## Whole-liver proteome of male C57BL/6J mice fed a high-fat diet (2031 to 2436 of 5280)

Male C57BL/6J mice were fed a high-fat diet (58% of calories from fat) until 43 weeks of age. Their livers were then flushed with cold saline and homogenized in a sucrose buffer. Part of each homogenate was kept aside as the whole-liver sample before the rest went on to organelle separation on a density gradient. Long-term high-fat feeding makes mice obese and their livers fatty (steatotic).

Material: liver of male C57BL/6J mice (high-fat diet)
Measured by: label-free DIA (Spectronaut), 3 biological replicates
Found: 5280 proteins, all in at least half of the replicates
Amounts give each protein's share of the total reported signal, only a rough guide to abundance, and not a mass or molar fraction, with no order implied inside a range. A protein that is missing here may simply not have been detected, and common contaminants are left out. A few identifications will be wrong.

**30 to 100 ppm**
Abca6 ATP-binding cassette sub-family A member 6
Abcb4 Phosphatidylcholine translocator ABCB4
Abcc9 ATP-binding cassette sub-family C member 9
Abcg8 ATP-binding cassette sub-family G member 8
Abhd15 Protein ABHD15
Abhd16a Phosphatidylserine lipase ABHD16A
Acad9 Complex I assembly factor ACAD9, mitochondrial
Acin1 Apoptotic chromatin condensation inducer in the nucleus
Acot9 Acyl-coenzyme A thioesterase 9, mitochondrial
Acox3 Peroxisomal acyl-coenzyme A oxidase 3
Actn1 Alpha-actinin-1
Afg3l1 Mitochondrial inner membrane m-AAA protease component AFG3L1
Agk Acylglycerol kinase, mitochondrial
Ahsa1 Activator of 90 kDa heat shock protein ATPase homolog 1
Ak1 Adenylate kinase isoenzyme 1
Akr1c12 Aldo_ket_red domain-containing protein
Akt1s1 Proline-rich AKT1 substrate 1
Alg2 Alpha-1,3/1,6-mannosyltransferase ALG2
Anp32a Acidic leucine-rich nuclear phosphoprotein 32 family member A
Anxa2 Annexin A2
Ap5z1 AP-5 complex subunit zeta-1
Api5 Apoptosis inhibitor 5
Apmap Adipocyte plasma membrane-associated protein
Apob Apolipoprotein B-100
Apof Apolipoprotein F
Apol9b Apolipoprotein L 9b
Apoo MICOS complex subunit Mic26
Apool MICOS complex subunit Mic27
Aprt Adenine phosphoribosyltransferase
Arfgef2 Brefeldin A-inhibited guanine nucleotide-exchange protein 2
Arhgef10l Rho guanine nucleotide exchange factor 10-like protein
Arhgef5 Rho guanine nucleotide exchange factor 5
Arl6ip1 ADP-ribosylation factor-like protein 6-interacting protein 1
Arvcf Splicing regulator ARVCF
Asap1 Arf-GAP with SH3 domain, ANK repeat and PH domain-containing protein 1
Ascc2 Activating signal cointegrator 1 complex subunit 2
Ash1l Histone-lysine N-methyltransferase ASH1L
Atg7 Ubiquitin-like modifier-activating enzyme ATG7
Atp13a1 Endoplasmic reticulum transmembrane helix translocase
Atp5mc2/Atp5mc3/Atp5mc1 ATP synthase F(0) complex subunit C2, mitochondrial
Atp6v1b2 V-type proton ATPase subunit B, brain isoform
Baiap2 BAR/IMD domain-containing adapter protein 2
Bax Apoptosis regulator BAX
Baz1b Tyrosine-protein kinase BAZ1B
Bche Cholinesterase
Bclaf1 Bcl-2-associated transcription factor 1
C1qbp Isoform of O35658, Complement component 1 Q subcomponent-binding protein, mitochondrial
Camk2d Calcium/calmodulin-dependent protein kinase type II subunit delta
Carnmt1 Carnosine N-methyltransferase
Cars1 Cysteine--tRNA ligase, cytoplasmic
Cars2 Probable cysteine--tRNA ligase, mitochondrial
Cd1d1 Antigen-presenting glycoprotein CD1d1
Cd47 Leukocyte surface antigen CD47
Cdkn1b Cyclin-dependent kinase inhibitor 1B
Cds2 Phosphatidate cytidylyltransferase 2
Chkb Choline/ethanolamine kinase
Ciao2a Cytosolic iron-sulfur assembly component 2A
Cideb Lipid transferase CIDEB
Cisd2 CDGSH iron-sulfur domain-containing protein 2
Ckap5 Cytoskeleton-associated protein 5
Clip1 CAP-Gly domain-containing linker protein 1
Cml1 Isoform of Q9JIZ0, Probable N-acetyltransferase CML1
Cog7 Conserved oligomeric Golgi complex subunit 7
Col4a2 Collagen alpha-2(IV) chain
Commd2 COMM domain-containing protein 2
Commd7 COMM domain-containing protein 7
Cops3 COP9 signalosome complex subunit 3
Coro1a Coronin-1A
Coro7 Coronin-7
Cpsf1 Cleavage and polyadenylation specificity factor subunit 1
Crk Adapter molecule crk
Crp C-reactive protein
Cryzl1 Quinone oxidoreductase-like protein 1
Csde1 Cold shock domain-containing protein E1
Cstf1 Cleavage stimulation factor subunit 1
Cxadr Coxsackievirus and adenovirus receptor homolog
Cyfip1 Cytoplasmic FMR1-interacting protein 1
Cygb Cytoglobin
Cyp2c70 Cytochrome P450 2C70
Cyp2u1 Cytochrome P450 2U1
Cyp46a1 Cholesterol 24-hydroxylase
Cyp7a1 Cytochrome P450 7A1
Dctn3 Dynactin subunit 3
Ddx17 Probable ATP-dependent RNA helicase DDX17
Ddx49 Probable ATP-dependent RNA helicase DDX49
Dhx30 ATP-dependent RNA helicase DHX30
Dlg1 Disks large homolog 1
Dmd Dystrophin
Dnajb11 DnaJ homolog subfamily B member 11
Dnajc22 DnaJ homolog subfamily C member 22
Dpagt1 UDP-N-acetylglucosamine--dolichyl-phosphate N-acetylglucosaminephosphotransferase
Dpm1 Dolichol-phosphate mannosyltransferase subunit 1
Dpy19l1 Protein C-mannosyl-transferase DPY19L1
Dsg2 Desmoglein-2
Dsp Desmoplakin
Eif1 Eukaryotic translation initiation factor 1
Eif2b3 NTP_transferase domain-containing protein
Eif2b4 Translation initiation factor eIF2B subunit delta
Eif2s2 Eukaryotic translation initiation factor 2 subunit 2
Eif4a1 Eukaryotic initiation factor 4A-I
Eif6 Eukaryotic translation initiation factor 6
Elp1 Elongator complex protein 1
Enpp1 Ectonucleotide pyrophosphatase/phosphodiesterase family member 1
Erbin Erbin
Ercc2 General transcription and DNA repair factor IIH helicase subunit XPD
Erlec1 Endoplasmic reticulum lectin 1
Ermp1 Endoplasmic reticulum metallopeptidase 1
Ero1a ERO1-like protein alpha
Ero1b ERO1-like protein beta
Esrp2 Epithelial splicing regulatory protein 2
Exoc2 Exocyst complex component 2
Fam3c Isoform of Q91VU0, Protein FAM3C
Fbl rRNA 2'-O-methyltransferase fibrillarin
Fbll1 RNA 2'-O-methyltransferase FBLL1
Fdxr NADPH:adrenodoxin oxidoreductase, mitochondrial
Fgg Isoform of Q8VCM7, Fibrinogen gamma chain
Fhit Bis(5'-adenosyl)-triphosphatase
Fkbp11 Peptidyl-prolyl cis-trans isomerase FKBP11
Fndc3a Fibronectin type-III domain-containing protein 3A
Fus RNA-binding protein FUS
Gaa Lysosomal alpha-glucosidase
Gabarapl1/Gabarap Gamma-aminobutyric acid receptor-associated protein-like 1
Galk2 N-acetylgalactosamine kinase
Gda Guanine deaminase
Gga1 ADP-ribosylation factor-binding protein GGA1
Glmn Glomulin
Gna11 Guanine nucleotide-binding protein subunit alpha-11
Gnai2 Guanine nucleotide-binding protein G(i) subunit alpha-2
Golim4 Isoform of Q8BXA1, Golgi integral membrane protein 4
Gpatch8 G patch domain-containing protein 8
Gpld1 Isoform of O70362, Glycosylphosphatidylinositol specific phospholipase D1
Gpr107 Protein GPR107
Gstm5 Glutathione S-transferase Mu 5
Gyg1 Glycogenin-1
H2-K1 H-2 class I histocompatibility antigen, K-B alpha chain
H2-Q10 H-2 class I histocompatibility antigen, Q10 alpha chain
Hdgfl2 Hepatoma-derived growth factor-related protein 2
Heatr1 HEAT repeat-containing protein 1
Hebp1 Heme-binding protein 1
Herc4 Probable E3 ubiquitin-protein ligase HERC4
Hgs Hepatocyte growth factor-regulated tyrosine kinase substrate
Hmga1 High mobility group protein HMG-I/HMG-Y
Hmgb1 High mobility group protein B1
Hmgn2 Non-histone chromosomal protein HMG-17
Hnf4a Hepatocyte nuclear factor 4-alpha
Hnrnpl Heterogeneous nuclear ribonucleoprotein L
Hp1bp3 Heterochromatin protein 1-binding protein 3
Hspbp1 Hsp70-binding protein 1
Htra2 Serine protease HTRA2, mitochondrial
Htt Huntingtin
Hyal2 Hyaluronidase-2
Hycc2 Hyccin 2
Ifit2 Isoform of Q64112, Ifit2 protein
Ifit3 Interferon-induced protein with tetratricopeptide repeats 3
Igtp Immunity-related GTPase family M protein 3
Ik Protein Red
Inhca Inhibitor of carbonic anhydrase
Inpp5b Type II inositol 1,4,5-trisphosphate 5-phosphatase
Irak4 Interleukin-1 receptor-associated kinase 4
Ivns1abp Influenza virus NS1A-binding protein homolog
Jup Junction plakoglobin
Kctd10 BTB/POZ domain-containing adapter for CUL3-mediated RhoA degradation protein 3
Kif3b Kinesin-like protein KIF3B
Klhl25 Kelch-like protein 25
Kpna1 Importin subunit alpha-5
Las1l Ribosomal biogenesis protein LAS1L
Lasp1 LIM and SH3 domain protein 1
Ldah Lipid droplet-associated hydrolase
Ldhb L-lactate dehydrogenase B chain
Lmnb2 Lamin-B2
Lsm6 U6 snRNA-associated Sm-like protein LSm6
Luc7l2 Putative RNA-binding protein Luc7-like 2
Macrod1 ADP-ribose glycohydrolase MACROD1
Manba Beta-mannosidase
Mapk1 Mitogen-activated protein kinase 1
Mapk10/Mapk9 Mitogen-activated protein kinase 10
Mesd LRP chaperone MESD
Mettl27 Methyltransf_25 domain-containing protein
Mfge8 Lactadherin
Mfn1 Mitofusin-1
Mfn2 Mitofusin-2
MGI:1925941 UPF0598 protein C8orf82 homolog
Mink1 Misshapen-like kinase 1
Mndal Myeloid cell nuclear differentiation antigen-like protein
Mocos Molybdenum cofactor sulfurase
Mon2 Protein MON2 homolog
Mpeg1 Macrophage-expressed gene 1 protein
Mpp1 55 kDa erythrocyte membrane protein
Mrpl10 Large ribosomal subunit protein uL10m
Mrpl11 Large ribosomal subunit protein uL11m
Mrpl12 Large ribosomal subunit protein bL12m
Mrpl4 Large ribosomal subunit protein uL4m
Mrpl53 Large ribosomal subunit protein mL53
Mrps25 Small ribosomal subunit protein mS25
Mrps27 Small ribosomal subunit protein mS27
Mrps6 Small ribosomal subunit protein bS6m
Mtch1 Mitochondrial carrier homolog 1
Mtor Serine/threonine-protein kinase mTOR
Mtpn Myotrophin
Mylk Myosin light chain kinase, smooth muscle
Myo18a Unconventional myosin-XVIIIa
Myorg Myogenesis-regulating glycosidase
Naa10 N-alpha-acetyltransferase 10
Naalad2 N-acetylated-alpha-linked acidic dipeptidase 2
Nbas Neuroblastoma-amplified sequence
Nbr1 Next to BRCA1 gene 1 protein
Ncbp3 Nuclear cap-binding protein subunit 3
Ndufa3 NADH dehydrogenase [ubiquinone] 1 alpha subcomplex subunit 3
Ndufab1 Acyl carrier protein, mitochondrial
Ndufb1 NADH dehydrogenase [ubiquinone] 1 beta subcomplex subunit 1
Ndufc2 NADH dehydrogenase [ubiquinone] 1 subunit C2
Ndufv3 Isoform of Q8BK30, NADH dehydrogenase [ubiquinone] flavoprotein 3, mitochondrial
Nemf Ribosome quality control complex subunit NEMF
Nfib Nuclear factor 1 B-type
Nfix Nuclear factor 1 X-type
Nfu1 NFU1 iron-sulfur cluster scaffold homolog, mitochondrial
Nherf1 Na(+)/H(+) exchange regulatory cofactor NHE-RF1
Nmt1 Glycylpeptide N-tetradecanoyltransferase 1
Nol6 Nucleolar protein 6
Nol8 Nucleolar protein 8
Nop16 Nucleolar protein 16
Nop58 Nucleolar protein 58
Nos3 Nitric oxide synthase 3
Nploc4 Nuclear protein localization protein 4 homolog
Nudc Nuclear migration protein nudC
Nudt8 Mitochondrial coenzyme A diphosphatase NUDT8
Oasl2 2'-5'-oligoadenylate synthase-like protein 2
Osbpl9 Oxysterol-binding protein-related protein 9
Parp1 Isoform of P11103, Poly (ADP-ribose) polymerase family, member 1
Parp16 Protein mono-ADP-ribosyltransferase PARP16
Parp3 Protein mono-ADP-ribosyltransferase PARP3
Pdap1 28 kDa heat- and acid-stable phosphoprotein
Pdk1 [Pyruvate dehydrogenase (acetyl-transferring)] kinase isozyme 1, mitochondrial
Pdxdc1 Pyridoxal-dependent decarboxylase domain-containing protein 1
Pdzd11 PDZ domain-containing protein 11
Pex19 Peroxisomal biogenesis factor 19
Pex26 Peroxisome assembly protein 26
Pex5 Peroxisomal targeting signal 1 receptor
Phactr4 Phosphatase and actin regulator 4
Phaf1 Phagosome assembly factor 1
Phka1 Phosphorylase b kinase regulatory subunit alpha, skeletal muscle isoform
Pi4ka Phosphatidylinositol 4-kinase alpha
Pigw Glucosaminyl-phosphatidylinositol-acyltransferase PIGW
Pisd Phosphatidylserine decarboxylase proenzyme, mitochondrial
Plod3 Multifunctional procollagen lysine hydroxylase and glycosyltransferase LH3
Plrg1 Pleiotropic regulator 1
Plscr1 Phospholipid scramblase 1
Polr1a DNA-directed RNA polymerase I subunit RPA1
Ppm1b Protein phosphatase 1B
Ppm1f Protein phosphatase 1F
Ppp1cc Serine/threonine-protein phosphatase PP1-gamma catalytic subunit
Ppp2ca Serine/threonine-protein phosphatase 2A catalytic subunit alpha isoform
Ppp6r3 Serine/threonine-protein phosphatase 6 regulatory subunit 3
Prdx4 Peroxiredoxin-4
Prg2 Bone marrow proteoglycan
Prkaa2 5'-AMP-activated protein kinase catalytic subunit alpha-2
Prkag1 5'-AMP-activated protein kinase subunit gamma-1
Prodh Proline dehydrogenase 1, mitochondrial
Prpf19 Pre-mRNA-processing factor 19
Prpf40a Pre-mRNA-processing factor 40 homolog A
Psma7 Proteasome subunit alpha type-7
Psmb3 Proteasome subunit beta type-3
Psmb6 Proteasome subunit beta type-6
Psmc5 26S proteasome regulatory subunit 8
Psmd9 26S proteasome non-ATPase regulatory subunit 9
Psmg2 Proteasome assembly chaperone 2
Pten Phosphatidylinositol 3,4,5-trisphosphate 3-phosphatase and dual-specificity protein phosphatase PTEN
Ptpa Serine/threonine-protein phosphatase 2A activator
Qki KH domain-containing RNA-binding protein QKI
Qsox1 Sulfhydryl oxidase 1
Rab10 Ras-related protein Rab-10
Rab17 Ras-related protein Rab-17
Rab6a Ras-related protein Rab-6A
Rab7a Ras-related protein Rab-7a
Rab9a Ras-related protein Rab-9A
Rac1 Ras-related C3 botulinum toxin substrate 1
Rad23b UV excision repair protein RAD23 homolog B
Rae1 mRNA export factor
Raly RNA-binding protein Raly
Ranbp2 E3 SUMO-protein ligase RanBP2
Raph1 Ras association (RalGDS/AF-6) and pleckstrin homology domains 1
Raver1 Ribonucleoprotein PTB-binding 1
Rbbp4 Histone-binding protein RBBP4
Rbm14 RNA-binding protein 14
Rbm47 RNA-binding protein 47
Rcc2 Protein RCC2
Rdh14 Retinol dehydrogenase 14
Rhpn2 Rhophilin-2
Rictor Rapamycin-insensitive companion of mTOR
Rint1 RAD50-interacting protein 1
Rmdn1 Regulator of microtubule dynamics protein 1
Rmdn2 Regulator of microtubule dynamics protein 2
Rnase4 Ribonuclease 4
Rnf181 E3 ubiquitin-protein ligase RNF181
Rpap3 RNA polymerase II-associated protein 3
Rpl18a Large ribosomal subunit protein eL20
Rpl31 Large ribosomal subunit protein eL31
Rps28 Small ribosomal subunit protein eS28
Rraga Ras-related GTP-binding protein A
Rragc Ras-related GTP-binding protein C
Rsu1 Isoform of Q01730, Ras suppressor protein 1
Ruvbl1 RuvB-like 1
Rxra Retinoic acid receptor RXR-alpha
Saraf Store-operated calcium entry-associated regulatory factor
Sbf1 Myotubularin-related protein 5
Scarb2 Lysosome membrane protein 2
Scfd1 Sec1 family domain-containing protein 1
Scrib Protein scribble homolog
Scyl3 Protein-associating with the carboxyl-terminal domain of ezrin
Sec14l1 SEC14-like protein 1
Sec16b Protein transport protein Sec16B
Sec24b Sec24-related gene family, member B (S. cerevisiae)
Septin2 Septin-2
Serbp1 SERPINE1 mRNA-binding protein 1
Serpinb6 Serpin B6
Serpinb9 SERPIN domain-containing protein
Serping1 Plasma protease C1 inhibitor
Sf3b5 Splicing factor 3B subunit 5
Sfxn5 Sideroflexin-5
Sigmar1 Sigma non-opioid intracellular receptor 1
Sipa1 Signal-induced proliferation-associated protein 1
Sipa1l1 Signal-induced proliferation-associated 1-like protein 1
Skic3 Superkiller complex protein 3
Skp1 S-phase kinase-associated protein 1
Slc10a1 Hepatic sodium/bile acid cotransporter
Slc25a12 Electrogenic aspartate/glutamate antiporter SLC25A12, mitochondrial
Slc25a40 Mitochondrial glutathione transporter SLC25A40
Slc39a1 Zinc transporter ZIP1
Slco1b2 Solute carrier organic anion transporter family member 1B2
Smarcad1 SWI/SNF-related matrix-associated actin-dependent regulator of chromatin subfamily A containing DEAD/H box 1
Smu1 WD40 repeat-containing protein SMU1
Snrpc U1 small nuclear ribonucleoprotein C
Snrpd2 Small nuclear ribonucleoprotein Sm D2
Sntb2 Beta-2-syntrophin
Spast Spastin
Spg7 Mitochondrial inner membrane m-AAA protease component paraplegin
Sptan1 Spectrin alpha chain, non-erythrocytic 1
Sptbn1 Spectrin beta chain, non-erythrocytic 1
Srp68 Signal recognition particle subunit SRP68
Srpk1 SRSF protein kinase 1
Srrt Serrate RNA effector molecule homolog
Ssb Lupus La protein homolog
Stard5 StAR-related lipid transfer protein 5
Stat6 Signal transducer and transcription activator 6
Stau1 Double-stranded RNA-binding protein Staufen homolog 1
Steap4 Metalloreductase STEAP4
Stim1 Stromal interaction molecule 1
Stk38l Serine/threonine-protein kinase 38-like
Strn Striatin
Stx18 Syntaxin-18
Sugct Succinyl-CoA:glutarate CoA-transferase
Susd2 Sushi domain-containing protein 2
Sytl2 Synaptotagmin-like protein 2
Taok3 Serine/threonine-protein kinase TAO3
Tbc1d22a TBC1 domain family member 22A
Tbl3 Transducin beta-like protein 3
Tex2 Testis-expressed protein 2
Thnsl2 Threonine synthase-like 2
Thoc6 THO complex subunit 6 homolog
Thumpd3 tRNA (guanine(6)-N(2))-methyltransferase THUMP3
Tia1 Cytotoxic granule associated RNA binding protein TIA1
Timm10 Mitochondrial import inner membrane translocase subunit Tim10
Timm29 Mitochondrial import inner membrane translocase subunit Tim29
Tjp2 Tight junction protein 2
Tlcd2 TLC domain-containing protein 2
Tlk2 Serine/threonine-protein kinase tousled-like 2
Tmbim6 Bax inhibitor 1
Tmed9 Transmembrane emp24 domain-containing protein 9
Tmem11 Transmembrane protein 11, mitochondrial
Tmem168 Transmembrane protein 168
Tmem220 Transmembrane protein 220
Tmem82 Transmembrane protein 82
Tnpo3 Transportin-3
Tp53rkb EKC/KEOPS complex subunit Tp53rkb
Tpd52l2 Tumor protein D54
Tprg1l Tumor protein p63-regulated gene 1-like protein
Trap1 Heat shock protein 75 kDa, mitochondrial
Trim56 E3 ubiquitin-protein ligase TRIM56
Trip12 E3 ubiquitin-protein ligase TRIP12
Trmt61a tRNA (adenine(58)-N(1))-methyltransferase catalytic subunit TRMT61A
Ttll12 Tubulin--tyrosine ligase-like protein 12
Twf1 Twinfilin-1
U2af2 Splicing factor U2AF 65 kDa subunit
Ube4a Isoform of E9Q735, Ubiquitin conjugation factor E4 A
Ube4b Ubiquitin conjugation factor E4 B
Uchl5 Ubiquitin carboxyl-terminal hydrolase isozyme L5
Ufm1 Ubiquitin-fold modifier 1
Ufsp2 Ufm1-specific protease 2
Umps Uridine 5'-monophosphate synthase
Usp25 Ubiquitin carboxyl-terminal hydrolase 25
Usp47 Ubiquitin carboxyl-terminal hydrolase 47
Vasp Vasodilator-stimulated phosphoprotein
Vim Vimentin
Vkorc1l1 Vitamin K epoxide reductase complex subunit 1-like protein 1
Vps11 Vacuolar protein sorting-associated protein 11 homolog
Washc4 WASH complex subunit 4
Wasl Actin nucleation-promoting factor WASL
Wdr18 WD repeat-containing protein 18
Xpo5 Exportin-5
Yars1 Tyrosine--tRNA ligase, cytoplasmic
Yes1 Tyrosine-protein kinase Yes
Yif1b Protein YIF1B
Yipf5 Protein YIPF5
Ykt6 Synaptobrevin homolog YKT6
Zc3hc1 Zinc finger C3HC-type protein 1
Zmpste24 CAAX prenyl protease 1 homolog